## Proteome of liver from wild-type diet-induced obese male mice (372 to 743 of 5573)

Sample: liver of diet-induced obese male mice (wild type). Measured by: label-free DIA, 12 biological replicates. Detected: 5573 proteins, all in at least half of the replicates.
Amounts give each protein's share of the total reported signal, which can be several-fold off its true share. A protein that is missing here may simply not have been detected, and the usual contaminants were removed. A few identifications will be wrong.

Mtco2 (Cytochrome c oxidase subunit 2): 0.041%; Mttp (Microsomal triglyceride transfer protein large subunit): 0.041%; Prune2 (Protein prune homolog 2): 0.041%; Rbp4 (Retinol-binding protein 4): 0.04%; Cyb5r3 (NADH-cytochrome b5 reductase 3): 0.04%; Mpst (3-mercaptopyruvate sulfurtransferase): 0.04%; Eef1g (Elongation factor 1-gamma): 0.04%; Dnajc11 (DnaJ homolog subfamily C member 11): 0.04%; Nipsnap3b (Protein NipSnap homolog 3B): 0.04%; Psmb2 (Proteasome subunit beta type-2): 0.04%; Atp1a1 (Sodium/potassium-transporting ATPase subunit alpha-1): 0.04%; Ces2c (Acylcarnitine hydrolase): 0.04%; Rpl28 (Large ribosomal subunit protein eL28): 0.04%; Psmc1 (26S proteasome regulatory subunit 4): 0.04%; Ndufa13 (NADH dehydrogenase [ubiquinone] 1 alpha subcomplex subunit 13): 0.039%; Apoc3 (Isoform of P33622, Apolipoprotein C-III): 0.039%; Ndufs1 (NADH-ubiquinone oxidoreductase 75 kDa subunit, mitochondrial): 0.039%; Sephs2 (Selenide, water dikinase 2): 0.039%; Slc2a2 (Solute carrier family 2, facilitated glucose transporter member 2): 0.039%; Ganab (Neutral alpha-glucosidase AB): 0.039%.
Carhsp1 (Calcium-regulated heat stable protein 1): 0.039%; Gck (Hexokinase-4): 0.038%; Ctsd (Cathepsin D): 0.038%; Atp5mj (ATP synthase F(0) complex subunit j, mitochondrial): 0.038%; Sar1a (Isoform of P36536, GTP-binding protein SAR1a): 0.038%; Ndrg2 (Protein NDRG2): 0.038%; Gstt3 (Glutathione S-transferase theta-3): 0.038%; Ndufv3 (Isoform of Q8BK30, Complex I-9kD): 0.037%; Sec23a (Protein transport protein Sec23A): 0.037%; Slc27a2 (Long-chain fatty acid transport protein 2): 0.037%; Kyat3 (Kynurenine--oxoglutarate transaminase 3): 0.037%; Taldo1 (Transaldolase): 0.037%; Cpt2 (Carnitine O-palmitoyltransferase 2, mitochondrial): 0.037%; Lrrc59 (Leucine-rich repeat-containing protein 59): 0.037%; Lcp1 (Plastin-2): 0.037%; Atp5mf (ATP synthase F(0) complex subunit f, mitochondrial): 0.037%; Rpl8 (Large ribosomal subunit protein uL2): 0.036%; Aldh1a7 (Aldehyde dehydrogenase, cytosolic 1): 0.036%; Plin2 (Perilipin-2): 0.036%; Set (Protein SET): 0.036%.
Ctsb (Cathepsin B): 0.036%; Slc25a11 (Mitochondrial 2-oxoglutarate/malate carrier protein): 0.036%; Rps21 (Small ribosomal subunit protein eS21): 0.036%; Tecr (Isoform of Q9CY27, Very-long-chain enoyl-CoA reductase): 0.036%; Cmbl (Carboxymethylenebutenolidase homolog): 0.036%; Cyb5b (Cytochrome b5 type B): 0.036%; Otub1 (Ubiquitin thioesterase OTUB1): 0.036%; Abcb11 (Bile salt export pump): 0.035%; Rpl5 (Large ribosomal subunit protein uL18): 0.035%; Hadh (Hydroxyacyl-coenzyme A dehydrogenase, mitochondrial): 0.035%; Prdx2 (Peroxiredoxin-2): 0.035%; Atp5mk (ATP synthase F(0) complex subunit k, mitochondrial): 0.035%; Cfl1 (Cofilin-1): 0.035%; H1-3 (Histone H1.3): 0.035%; Txndc5 (Thioredoxin domain-containing protein 5): 0.035%; Eef1b (Elongation factor 1-beta): 0.035%; 4931406C07Rik (Ester hydrolase C11orf54 homolog): 0.035%; Ugt2b5 (Isoform of P17717, UDP-glucuronosyltransferase): 0.035%; Ak3 (GTP:AMP phosphotransferase AK3, mitochondrial): 0.035%; Hmgb1 (High mobility group protein B1): 0.035%.
Txnl1 (Thioredoxin-like protein 1): 0.035%; Akr1c19 (Aldo_ket_red domain-containing protein): 0.035%; Tomm70 (Mitochondrial import receptor subunit TOM70): 0.035%; Hgd (Homogentisate 1,2-dioxygenase): 0.035%; Ttr (Transthyretin): 0.035%; Tars1 (Threonine--tRNA ligase 1, cytoplasmic): 0.035%; Acsm1 (Acyl-coenzyme A synthetase ACSM1, mitochondrial): 0.035%; Ces2a (Pyrethroid hydrolase Ces2a): 0.035%; G6pc1 (Glucose-6-phosphatase catalytic subunit 1): 0.035%; Cyp3a13 (Cytochrome P450 3A13): 0.035%; Sec31a (Protein transport protein Sec31A): 0.034%; Rpn2 (Dolichyl-diphosphooligosaccharide--protein glycosyltransferase subunit 2): 0.034%; Aldh1b1 (Aldehyde dehydrogenase X, mitochondrial): 0.034%; Rpl37a (Large ribosomal subunit protein eL43): 0.034%; Hibch (3-hydroxyisobutyryl-CoA hydrolase, mitochondrial): 0.034%; Rdh16f1 (Rdh16f1 readthrough, RDH16 family member 1): 0.034%; Elovl2 (Very long chain fatty acid elongase 2): 0.034%; Macroh2a1 (Core histone macro-H2A.1): 0.034%; Psmd1 (26S proteasome non-ATPase regulatory subunit 1): 0.034%; Comt (Catechol O-methyltransferase): 0.034%.
Cstb (Cystatin-B): 0.033%; Rpsa (Small ribosomal subunit protein uS2): 0.033%; Dynll1 (Dynein light chain 1, cytoplasmic): 0.033%; Gulo (L-gulonolactone oxidase): 0.033%; Dhfr (Dihydrofolate reductase): 0.033%; Ehd3 (EH domain-containing protein 3): 0.033%; Ech1 (Delta(3,5)-Delta(2,4)-dienoyl-CoA isomerase, mitochondrial): 0.033%; Ptges3 (Prostaglandin E synthase 3): 0.033%; Psmd7 (26S proteasome non-ATPase regulatory subunit 7): 0.033%; Atp1a3 (Sodium/potassium-transporting ATPase subunit alpha-3): 0.033%; Vcp (Transitional endoplasmic reticulum ATPase): 0.033%; Gpt (Alanine aminotransferase 1): 0.033%; Sult1d1 (Sulfotransferase 1 family member D1): 0.032%; Gc (Vitamin D-binding protein): 0.032%; Gdi2 (Rab GDP dissociation inhibitor beta): 0.032%; Dld (Dihydrolipoyl dehydrogenase, mitochondrial): 0.032%; Aadac (Arylacetamide deacetylase): 0.032%; Mccc1 (Methylcrotonoyl-CoA carboxylase subunit alpha, mitochondrial): 0.032%; Asgr2 (Asialoglycoprotein receptor 2): 0.032%; Ugdh (UDP-glucose 6-dehydrogenase): 0.032%.
Phb1 (Prohibitin 1): 0.032%; Apoc1 (Apolipoprotein C-I): 0.032%; Alad (Delta-aminolevulinic acid dehydratase): 0.032%; H1-2 (Histone H1.2): 0.032%; Cyp2a5 (Isoform of P20852, Cyp2a4 protein): 0.032%; Rpl3 (Large ribosomal subunit protein uL3): 0.032%; Eno2 (Gamma-enolase): 0.032%; Pygb (Glycogen phosphorylase, brain form): 0.032%; Eif4a2 (Eukaryotic initiation factor 4A-II): 0.032%; Gchfr (GTP cyclohydrolase 1 feedback regulatory protein): 0.031%; Serpina3k (Isoform of P07759, Serine protease inhibitor A3K): 0.031%; Hm13 (Signal peptide peptidase): 0.031%; Decr2 (Peroxisomal 2,4-dienoyl-CoA reductase [(3E)-enoyl-CoA-producing]): 0.031%; Hsd17b13 (17-beta-hydroxysteroid dehydrogenase 13): 0.031%; Arhgdia (Rho GDP-dissociation inhibitor 1): 0.031%; Acaa1b (3-ketoacyl-CoA thiolase B, peroxisomal): 0.031%; Lin7a (Protein lin-7 homolog A): 0.031%; Mtarc2 (Mitochondrial amidoxime reducing component 2): 0.031%; Pzp (Pregnancy zone protein): 0.031%; Phyhd1 (Phytanoyl-CoA dioxygenase domain-containing protein 1): 0.031%.
Ap2s1 (AP-2 complex subunit sigma): 0.031%; Sdhd (Succinate dehydrogenase [ubiquinone] cytochrome b small subunit, mitochondrial): 0.031%; Nqo2 (Ribosyldihydronicotinamide dehydrogenase [quinone]): 0.031%; Ube2l3 (Ubiquitin-conjugating enzyme E2 L3): 0.031%; Ido2 (Indoleamine 2,3-dioxygenase 2): 0.031%; Dap (Death-associated protein 1): 0.031%; Slc25a22 (Mitochondrial glutamate carrier 1): 0.031%; Rpl14 (Large ribosomal subunit protein eL14): 0.031%; Scd1 (Acyl-CoA desaturase 1): 0.031%; Sec14l4 (SEC14-like protein 4): 0.03%; Rps3 (Small ribosomal subunit protein uS3): 0.03%; Hsd17b11 (Estradiol 17-beta-dehydrogenase 11): 0.03%; Uqcrq (Cytochrome b-c1 complex subunit 8): 0.03%; Pdzk1 (Isoform of Q9JIL4, Na(+)/H(+) exchange regulatory cofactor NHE-RF3): 0.03%; Rps13 (Small ribosomal subunit protein uS15): 0.03%; Ugt2b36 (UDP-glucuronosyltransferase): 0.03%; Pgrmc2 (Membrane-associated progesterone receptor component 2): 0.03%; Fn1 (Fibronectin): 0.03%; Serpina1d (Alpha-1-antitrypsin 1-4): 0.03%; Slc27a5 (Long-chain fatty acid transport protein 5): 0.03%.
Cpt1a (Carnitine O-palmitoyltransferase 1, liver isoform): 0.03%; Rps8 (Small ribosomal subunit protein eS8): 0.03%; Pa2g4 (Proliferation-associated protein 2G4): 0.03%; Sec23b (Protein transport protein Sec23B): 0.029%; Fmo1 (Flavin-containing monooxygenase 1): 0.029%; Mug1 (Murinoglobulin-1): 0.029%; Xaf1 (XIAP-associated factor 1): 0.029%; Eif3i (Eukaryotic translation initiation factor 3 subunit I): 0.029%; Sucla2 (Succinate--CoA ligase [ADP-forming] subunit beta, mitochondrial): 0.029%; Arpc1b (Actin-related protein 2/3 complex subunit 1B): 0.029%; Fabp2 (Fatty acid-binding protein, intestinal): 0.029%; Dhrs1 (Dehydrogenase/reductase SDR family member 1): 0.029%; Cyp2d10 (Cytochrome P450 2D10): 0.029%; Mtatp8 (ATP synthase F(0) complex subunit 8): 0.029%; Pfn1 (Profilin-1): 0.029%; Hmgcl (Hydroxymethylglutaryl-CoA lyase, mitochondrial): 0.029%; Pdlim5 (PDZ and LIM domain protein 5): 0.029%; Gatd3 (Glutamine amidotransferase-like class 1 domain-containing protein 3, mitochondrial): 0.028%; Tmem256 (Transmembrane protein 256): 0.028%; Cdc42 (Cell division control protein 42 homolog): 0.028%.
Gm17087 (Predicted gene 17087): 0.028%; Ivd (Isovaleryl-CoA dehydrogenase, mitochondrial): 0.028%; Usp5 (Ubiquitin carboxyl-terminal hydrolase 5): 0.028%; Mgll (Monoglyceride lipase): 0.028%; Gckr (Glucokinase regulatory protein): 0.028%; Mmut (Methylmalonyl-CoA mutase, mitochondrial): 0.028%; Eif3h (Eukaryotic translation initiation factor 3 subunit H): 0.028%; Rpl17 (Large ribosomal subunit protein uL22): 0.028%; Ube2v2 (Ubiquitin-conjugating enzyme E2 variant 2): 0.028%; Rps7 (Small ribosomal subunit protein eS7): 0.027%; Aldh9a1 (4-trimethylaminobutyraldehyde dehydrogenase): 0.027%; Arf4 (ADP-ribosylation factor 4): 0.027%; Abat (4-aminobutyrate aminotransferase, mitochondrial): 0.027%; Anxa6 (Annexin A6): 0.027%; Park7 (Parkinson disease protein 7 homolog): 0.027%; Idh3a (Isocitrate dehydrogenase [NAD] subunit alpha, mitochondrial): 0.027%; Ndufb9 (NADH dehydrogenase [ubiquinone] 1 beta subcomplex subunit 9): 0.027%; Eci2 (Enoyl-CoA delta isomerase 2): 0.027%; Arpp19 (cAMP-regulated phosphoprotein 19): 0.027%; Glrx3 (Glutaredoxin-3): 0.027%.
Serbp1 (SERPINE1 mRNA-binding protein 1): 0.027%; Mup20 (Major urinary protein 20): 0.027%; Mix23 (Protein MIX23): 0.027%; Rps17 (Small ribosomal subunit protein eS17): 0.027%; Hpx (Hemopexin): 0.027%; Pcbp2 (Poly(rC)-binding protein 2): 0.027%; Atp5me (ATP synthase F(0) complex subunit e, mitochondrial): 0.027%; Hoga1 (4-hydroxy-2-oxoglutarate aldolase, mitochondrial): 0.027%; Ptgr3 (Prostaglandin reductase-3): 0.027%; Dbt (Lipoamide acyltransferase component of branched-chain alpha-keto acid dehydrogenase complex, mitochondrial): 0.026%; Tgm2 (Protein-glutamine gamma-glutamyltransferase 2): 0.026%; Shmt2 (Serine hydroxymethyltransferase, mitochondrial): 0.026%; Pcbp1 (Poly(rC)-binding protein 1): 0.026%; Ndufab1 (Acyl carrier protein, mitochondrial): 0.026%; Wdr1 (WD repeat-containing protein 1): 0.026%; Agl (4-alpha-glucanotransferase): 0.026%; Timm9 (Mitochondrial import inner membrane translocase subunit Tim9): 0.026%; Ube2n (Ubiquitin-conjugating enzyme E2 N): 0.026%; Mccc2 (Methylcrotonoyl-CoA carboxylase beta chain, mitochondrial): 0.026%; Tpm3 (Isoform of P21107, Tropomyosin alpha-3 chain): 0.026%.
Nipsnap1 (Protein NipSnap homolog 1): 0.026%; Copg1 (Coatomer subunit gamma-1): 0.026%; Hnrnpu (Heterogeneous nuclear ribonucleoprotein U): 0.025%; Kynu (Kynureninase): 0.025%; Ran (GTP-binding nuclear protein Ran): 0.025%; Aqp1 (Aquaporin-1): 0.025%; Rrbp1 (Isoform of Q99PL5, Rib_recp_KP_reg domain-containing protein): 0.025%; Slco1a1 (Solute carrier organic anion transporter family member 1A1): 0.025%; Ggact (Gamma-glutamylaminecyclotransferase): 0.025%; Atp1b1 (Sodium/potassium-transporting ATPase subunit beta-1): 0.025%; Srsf3 (Serine/arginine-rich splicing factor 3): 0.025%; Sec61b (Protein transport protein Sec61 subunit beta): 0.025%; Uqcrh (Cytochrome b-c1 complex subunit 6, mitochondrial): 0.025%; Bdh1 (D-beta-hydroxybutyrate dehydrogenase, mitochondrial): 0.025%; Manf (Mesencephalic astrocyte-derived neurotrophic factor): 0.025%; Acss3 (Acyl-CoA synthetase short-chain family member 3, mitochondrial): 0.025%; Gamt (Guanidinoacetate N-methyltransferase): 0.025%; Rab1b (Ras-related protein Rab-1B): 0.025%; Col4a1 (Collagen alpha-1(IV) chain): 0.025%; Fga (Fibrinogen alpha chain): 0.024%.
Csad (Cysteine sulfinic acid decarboxylase): 0.024%; Mug2 (Murinoglobulin-2): 0.024%; G3bp1 (Ras GTPase-activating protein-binding protein 1): 0.024%; Mup14 (Isoform of A2CEK7, Lipocln_cytosolic_FA-bd_dom domain-containing protein): 0.024%; Vapa (Vesicle-associated membrane protein-associated protein A): 0.024%; Gclc (Glutamate--cysteine ligase catalytic subunit): 0.024%; Acsl5 (Long-chain-fatty-acid--CoA ligase 5): 0.024%; Ap2m1 (AP-2 complex subunit mu): 0.024%; Chdh (Choline dehydrogenase, mitochondrial): 0.024%; Cyp27a1 (Sterol 26-hydroxylase, mitochondrial): 0.024%; Reep6 (Receptor expression-enhancing protein 6): 0.024%; H2az1/H2az2 (Histone H2A.Z): 0.024%; Dnpep (Aspartyl aminopeptidase): 0.024%; Aldh8a1 (2-aminomuconic semialdehyde dehydrogenase): 0.024%; Mri1 (Methylthioribose-1-phosphate isomerase): 0.024%; Ociad2 (OCIA domain-containing protein 2): 0.024%; Mat2a (S-adenosylmethionine synthase isoform type-2): 0.024%; Samm50 (Sorting and assembly machinery component 50 homolog): 0.024%; Mmgt1 (ER membrane protein complex subunit 5): 0.024%; Pura (Transcriptional activator protein Pur-alpha): 0.024%.
Calu (Calumenin): 0.024%; Psmb8 (Proteasome subunit beta type-8): 0.024%; Rpl34 (Large ribosomal subunit protein eL34): 0.024%; Rpl7 (Large ribosomal subunit protein uL30): 0.024%; Hacd3 (Very-long-chain (3R)-3-hydroxyacyl-CoA dehydratase 3): 0.024%; Copa (Coatomer subunit alpha): 0.024%; Ugt2a3 (UDP-glucuronosyltransferase 2A3): 0.024%; Ttc39c (Tetratricopeptide repeat protein 39C): 0.024%; Pdha1 (Pyruvate dehydrogenase E1 component subunit alpha, somatic form, mitochondrial): 0.024%; Iah1 (Isoamyl acetate-hydrolyzing esterase 1 homolog): 0.023%; Pon2 (Serum paraoxonase/arylesterase 2): 0.023%; Psmc4 (26S proteasome regulatory subunit 6B): 0.023%; Cnn3 (Calponin-3): 0.023%; Cyp2j5 (Cytochrome P450 2J5): 0.023%; Tmem30a (Cell cycle control protein 50A): 0.023%; Rpl23a (Large ribosomal subunit protein uL23): 0.023%; Pck1 (Phosphoenolpyruvate carboxykinase, cytosolic [GTP]): 0.023%; Ces2e (Pyrethroid hydrolase Ces2e): 0.023%; Ndufb5 (NADH dehydrogenase [ubiquinone] 1 beta subcomplex subunit 5, mitochondrial): 0.023%; Actn4 (Alpha-actinin-4): 0.023%.
Ndufs6 (NADH dehydrogenase [ubiquinone] iron-sulfur protein 6, mitochondrial): 0.023%; Ppa2 (Inorganic pyrophosphatase 2, mitochondrial): 0.023%; Cs (Citrate synthase, mitochondrial): 0.023%; Pon1 (Serum paraoxonase/arylesterase 1): 0.023%; Calm1/Calm2/Calm3 (Calmodulin-1): 0.023%; Ces1 (Liver carboxylesterase 1): 0.023%; Ddost (Dolichyl-diphosphooligosaccharide--protein glycosyltransferase 48 kDa subunit): 0.023%; Ppif (Peptidyl-prolyl cis-trans isomerase F, mitochondrial): 0.023%; Nadk2 (NAD kinase 2, mitochondrial): 0.023%; Cyp2d26 (Cytochrome P450 2D26): 0.023%; Plpbp (Pyridoxal phosphate homeostasis protein): 0.023%; Idh2 (Isocitrate dehydrogenase [NADP], mitochondrial): 0.022%; Etf1 (Eukaryotic peptide chain release factor subunit 1): 0.022%; Farsa (Phenylalanine--tRNA ligase alpha subunit): 0.022%; Krt18 (Keratin, type I cytoskeletal 18): 0.022%; Apoa4 (Apolipoprotein A-IV): 0.022%; Rpl27 (Large ribosomal subunit protein eL27): 0.022%; Rmdn3 (Regulator of microtubule dynamics protein 3): 0.022%; Coq9 (Ubiquinone biosynthesis protein COQ9, mitochondrial): 0.022%; Pdia6 (Protein disulfide-isomerase A6): 0.022%.
Gstm6 (Glutathione S-transferase Mu 6): 0.022%; Ncl (Nucleolin): 0.022%; Pkm (Pyruvate kinase PKM): 0.022%; Anxa4 (Annexin A4): 0.022%; Psma5 (Proteasome subunit alpha type-5): 0.022%; Eif3f (Eukaryotic translation initiation factor 3 subunit F): 0.022%; Fcgrt (IgG receptor FcRn large subunit p51): 0.022%; Mlycd (Malonyl-CoA decarboxylase, mitochondrial): 0.022%; Tmem33 (Transmembrane protein 33): 0.022%; Canx (Calnexin): 0.022%; Naxe (NAD(P)H-hydrate epimerase): 0.022%; Tuba1c (Tubulin alpha-1C chain): 0.022%; Hsdl2 (Hydroxysteroid dehydrogenase-like protein 2): 0.022%; Ppp2r1a (Serine/threonine-protein phosphatase 2A 65 kDa regulatory subunit A alpha isoform): 0.022%; Arhgef6 (Rho guanine nucleotide exchange factor 6): 0.022%; Dnm3 (Dynamin-3): 0.022%; Pafah1b2 (Platelet-activating factor acetylhydrolase IB subunit alpha2): 0.022%; Slc22a27 (Solute carrier family 22 member 27): 0.022%; Tdo2 (Tryptophan 2,3-dioxygenase): 0.022%; H6pd (GDH/6PGL endoplasmic bifunctional protein): 0.022%.
Coro1b (Coronin-1B): 0.021%; Vwa8 (von Willebrand factor A domain-containing protein 8): 0.021%; Ddx39b (Spliceosome RNA helicase Ddx39b): 0.021%; Erap1 (Endoplasmic reticulum aminopeptidase 1): 0.021%; Pepd (Xaa-Pro dipeptidase): 0.021%; Rbm39 (RNA-binding protein 39): 0.021%; Ndufa10 (NADH dehydrogenase [ubiquinone] 1 alpha subcomplex subunit 10, mitochondrial): 0.021%; H2ac20 (Histone H2A type 2-C): 0.021%; Acy1 (Isoform of Q99JW2, N-acyl-L-amino-acid amidohydrolase): 0.021%; Tuba3a (Tubulin alpha-3 chain): 0.021%; Psmd6 (26S proteasome non-ATPase regulatory subunit 6): 0.021%; Pcyt2 (Ethanolamine-phosphate cytidylyltransferase): 0.021%; L2hgdh (L-2-hydroxyglutarate dehydrogenase, mitochondrial): 0.021%; Mpc2 (Mitochondrial pyruvate carrier 2): 0.021%; Galm (Galactose mutarotase): 0.021%; Hyou1 (Hypoxia up-regulated protein 1): 0.021%; Grn (Progranulin): 0.021%; Stbd1 (Starch-binding domain-containing protein 1): 0.021%; Dmgdh (Dimethylglycine dehydrogenase, mitochondrial): 0.021%; Actr2 (Actin-related protein 2): 0.021%.
Atp1a2 (Sodium/potassium-transporting ATPase subunit alpha-2): 0.021%; Psmd9 (26S proteasome non-ATPase regulatory subunit 9): 0.021%; Tmbim6 (Bax inhibitor 1): 0.021%; Vps29 (Vacuolar protein sorting-associated protein 29): 0.021%; Rps11 (Small ribosomal subunit protein uS17): 0.021%; Atp5pf (ATP synthase peripheral stalk subunit F6, mitochondrial): 0.021%; Lta4h (Leukotriene A-4 hydrolase): 0.021%; Hsp90aa1 (Heat shock protein HSP 90-alpha): 0.021%; Btf3 (Transcription factor BTF3): 0.021%; Psmb4 (Proteasome subunit beta type-4): 0.021%; Hsd17b8 ((3R)-3-hydroxyacyl-CoA dehydrogenase): 0.021%; Rps10 (Small ribosomal subunit protein eS10): 0.021%; Pgd (6-phosphogluconate dehydrogenase, decarboxylating): 0.02%; Psmb5 (Proteasome subunit beta type-5): 0.02%; Letm1 (Mitochondrial proton/calcium exchanger protein): 0.02%; Pter (N-acetyltaurine hydrolase): 0.02%; Nudt19 (Acyl-coenzyme A diphosphatase NUDT19): 0.02%; Mt-Cyb (Cytochrome b): 0.02%; Mup3 (Isoform of P04939, Lipocln_cytosolic_FA-bd_dom domain-containing protein): 0.02%; Cbs (Cystathionine beta-synthase): 0.02%.
Surf4 (Surfeit locus protein 4): 0.02%; Echdc3 (Enoyl-CoA hydratase domain-containing protein 3, mitochondrial): 0.02%; B2m (Beta-2-microglobulin): 0.02%; Sptbn1 (Spectrin beta chain, non-erythrocytic 1): 0.02%; Acsm3 (Acyl-coenzyme A synthetase ACSM3, mitochondrial): 0.02%; Ddx5 (Probable ATP-dependent RNA helicase DDX5): 0.02%; Esd (S-formylglutathione hydrolase): 0.02%; Lmna (Prelamin-A/C): 0.02%; Ckb (Creatine kinase B-type): 0.02%; Ces2g (Carboxylic ester hydrolase): 0.02%; Gcat (2-amino-3-ketobutyrate coenzyme A ligase, mitochondrial): 0.02%; Blvra (Biliverdin reductase A): 0.02%; Sar1b (Small COPII coat GTPase SAR1B): 0.02%; Dnm1l (Dynamin-1-like protein): 0.02%; Myh9 (Myosin-9): 0.02%; Ctnna1 (Catenin alpha-1): 0.02%; Rpl36 (Large ribosomal subunit protein eL36): 0.02%; Hmox2 (Heme oxygenase 2): 0.02%; Actr3 (Actin-related protein 3): 0.02%; Xylb (Xylulose kinase): 0.02%.
Htatip2 (Protein HTATIP2): 0.02%; Arf5 (ADP-ribosylation factor 5): 0.02%; Ctsz (Cathepsin Z): 0.02%; Asb6 (Ankyrin repeat and SOCS box protein 6): 0.02%; Rpl13 (Large ribosomal subunit protein eL13): 0.02%; Gm11214 (Gp_dh_C domain-containing protein): 0.02%; Eif3a (Eukaryotic translation initiation factor 3 subunit A): 0.02%; Ywhaz (14-3-3 protein zeta/delta): 0.02%; Efhd2 (Isoform of Q9D8Y0, EF-hand domain-containing protein D2): 0.02%; Ftcd (Formimidoyltransferase-cyclodeaminase): 0.019%; Pgls (6-phosphogluconolactonase): 0.019%; Stip1 (Stress-induced-phosphoprotein 1): 0.019%.